**Homo sapiens B3KY04 – cDNA FLJ46506 fis, clone THYMU3030752, highly similar to BTB/POZ domain-containing protein KCTD12**

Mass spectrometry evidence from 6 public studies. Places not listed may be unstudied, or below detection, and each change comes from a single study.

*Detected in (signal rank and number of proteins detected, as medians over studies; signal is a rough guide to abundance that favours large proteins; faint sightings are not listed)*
  gingival fibroblasts (Homo sapiens with Human alphaherpesvirus 1) [rank 670 of 5200 (1 study)]
  mitral valve [rank 290 of 780 (1 study)]
  coronary artery smooth muscle cells [rank 730 of 3800 (1 study)]
  AML cells [rank 3700 of 5700 (1 study)]
  T24 cells [rank 3800 of 5700 (1 study)]

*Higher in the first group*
  HSV-1 infection 36 h vs 0 h [human gingival fibroblasts cultured in vitro]: 1.7× (n=3)
  HSV-1 infection 48 h vs 0 h [human gingival fibroblasts cultured in vitro]: 1.8× (n=3)
  HSV-1 infection 72 h vs 0 h [human gingival fibroblasts cultured in vitro]: 1.6× (n=3)

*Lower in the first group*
  interleukin-4 (M2a polarisation) vs M-CSF-only control [surface proteins of human monocyte-derived macrophages differentiated in culture from CD14+ blood monocytes]: 3× (n=2)